== Selplg – P-selectin glycoprotein ligand 1, Mus musculus ==

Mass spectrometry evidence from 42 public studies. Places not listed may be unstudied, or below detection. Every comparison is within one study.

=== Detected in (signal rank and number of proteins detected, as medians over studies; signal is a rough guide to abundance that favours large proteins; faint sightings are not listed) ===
bone marrow inflammatory monocytes	#1300 of 6700 (1 study)
microglia	#1400 of 6300 (7 studies, 630 to 3600)
spinal cord macrophages	#1600 of 8400 (1 study)
T cells	#2200 of 7400 (1 study)
mast cells	#2200 of 6600 (1 study)
natural killer cells	#1900 of 4600 (1 study)
T-cell blasts	#1900 of 4100 (1 study)
CD4+ T cells	#2500 of 6600 (2 studies, 1900 to 3100)
activated splenocytes	#2700 of 5000 (1 study)
AML cells	#2900 of 5600 (1 study)
CD8+ T cells	#3500 of 7000 (4 studies, 1800 to 4500)
peritoneal macrophages	#3500 of 6800 (1 study)
peritoneal exudate cells	#3000 of 4700 (1 study)
bone marrow monocytes	#2800 of 4100 (1 study)
pelvis	#3500 of 6100 (1 study)
γδT17 cells	#3500 of 6100 (1 study)
femur	#3700 of 6200 (1 study)
Th2 cells	#4100 of 7100 (1 study)
bone marrow-derived macrophages	#4300 of 7200 (2 studies, 3700 to 4800)
cytotoxic T cells	#4200 of 6000 (1 study)
forearm bone	#4400 of 6400 (1 study)

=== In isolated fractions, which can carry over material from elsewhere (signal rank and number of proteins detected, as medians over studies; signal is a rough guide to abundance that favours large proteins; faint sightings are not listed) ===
induced regulatory T cells, cell surface	#140 of 2400 (1 study)
T-cell blasts, exosomes	#170 of 3100 (1 study)
cytotoxic T cells, extracellular vesicles	#140 of 1500 (1 study)
T-cell blasts, T-cell immunological synaptosomes	#280 of 3300 (1 study)
T cells, extracellular vesicles	#140 of 620 (1 study)
splenic dendritic cells, plasma membrane	#310 of 1400 (1 study)
brain microvessels, microvascular fragments	#2100 of 9100 (1 study)

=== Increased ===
primary B cells from mouse lymph nodes | activated vs naive | quantified only in Activated control (n=3)
CD19+ B cells sorted from lymph nodes of adult C57BL/6 mice | LPS and IL-4 (24 h) vs naive | quantified only in LPS + IL-4 (n=3)
splenic CD23+ B cells from mice, purified and stimulated in vitro | TLR9 ligand added vs none, in wild-type B cells stimulated with anti-IgM and anti-CD40 | 1.6× (n=4)
splenic CD23+ B cells from mice, purified and stimulated in vitro | TLR9 ligand added vs none, in Rock1 knockout B cells stimulated with anti-IgM and anti-CD40 | 1.7× (n=4)
B cells purified from lymph nodes of adult C57BL/6 mice | anti-CD40 + IL-4 (40 h) vs naive | quantified only in CD40 + IL-4 (n=3)
B cells purified from lymph nodes of adult C57BL/6 mice | anti-IgM + IL-4 (40 h) vs naive | quantified only in IgM + IL-4 (n=3)
mouse CD8 T cells activated and expanded in culture for 8 days | Dot1l knockout vs wild type | 2.1× (n=4)

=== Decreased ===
cytoplasmic fraction of bone marrow cells from INR leukemic mice co-cultured with bone marrow endothelial cells | Compound 27 Elovl1 inhibitor (5 days) vs vehicle | 2.1× (n=3)
bone marrow-derived macrophages from mice | LPS (24 h) vs untreated, wild type | 3.6× (n=3)
bone marrow-derived macrophages from mice | LPS (48 h) vs untreated, wild type | 4.7× (n=3)
primary CD4+ T cells from mice transduced with a Foxk1 vector vs primary CD4+ T cells from mice transduced with an empty vector | FOXK1 overexpression vs empty vector, non-stimulated | 1.6× (n=4)
primary CD4+ T cells from mice transduced with an empty vector | CD3/CD28 activation for 24 h vs non-stimulated, empty vector | 1.9× (n=4)
primary CD4+ T cells from mice transduced with an empty vector | CD3/CD28 activation for 48 h vs non-stimulated, empty vector | 2.9× (n=4)
CD8 T cells from spleen of mice | Ant2 knockout vs wild type | quantified only in Wild type (n=5)
mouse cytotoxic T lymphocytes (CD8+ effector T cells) expanded in culture | anti-CD3 restimulation (4.5 h) vs IL-2 maintained unstimulated, both untreated | 2× (n=4)
cultured primary mouse mast cells | IgE and IL-33 vs untreated | 1.8× (n=4)
CD11b-positive microglia isolated from cerebrum of mice | APP NL-G-F knock-in vs wild type, 12 months old | 1.7× (n=3)
in vitro-expanded IL-17-producing γδ T cells from mouse lymph nodes | IL-1β and IL-23 (psoriatic) vs IL-7 alone (homeostatic) | 1.7× (n=12)

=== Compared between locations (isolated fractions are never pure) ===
Mus musculus T-cell blasts | TIS vs parental cell lysate | 58× higher (n=3)
Mus musculus T-cell blasts | exosomes vs parental cell lysate | 180× higher (n=3)
Mus musculus T-cell blasts | TIS vs parental cell lysate | 29× higher (n=3)
Mus musculus T-cell blasts | exosomes vs parental cell lysate | 54× higher (n=3)
Mus musculus T-cell blasts | CD8+ vs CD4+ T-cell blast lysate | 3.1× higher (n=3)

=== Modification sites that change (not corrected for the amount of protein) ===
S263 O-GalNAc glycosylation (Q62170): submandibular gland of six-month-old female mice | Galnt3 knockout vs wild type | 1.8× lower (n=2)
T391 and/or S394 phosphorylation (Q62170): mouse Ba/F3 pro-B cells expressing JAK2 | ruxolitinib and EPO vs EPO alone, wild-type JAK2 | 2.2× higher (n=4)
T391 and/or S394 phosphorylation (Q62170): mouse Ba/F3 pro-B cells expressing JAK2 V617F | MEK inhibitor vs DMSO | 1.9× higher (n=4)